**C4B63_40g126 – VHS domain-containing protein, Trypanosoma cruzi**

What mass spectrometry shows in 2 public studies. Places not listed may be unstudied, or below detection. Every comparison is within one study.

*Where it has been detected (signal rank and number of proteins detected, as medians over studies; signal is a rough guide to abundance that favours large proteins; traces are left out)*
cultured cells	no. 900 of 3200 (1 study)
cultured cells (Trypanosoma cruzi with Rattus norvegicus)	no. 900 of 3100 (1 study)
trypomastigotes	no. 1400 of 2300 (1 study)

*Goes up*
Trypanosoma cruzi Sylvio X10 metacyclic trypomastigotes purified from culture vs Trypanosoma cruzi Sylvio X10 epimastigotes from axenic culture | metacyclic trypomastigotes vs epimastigotes | 1.5-fold (n=4)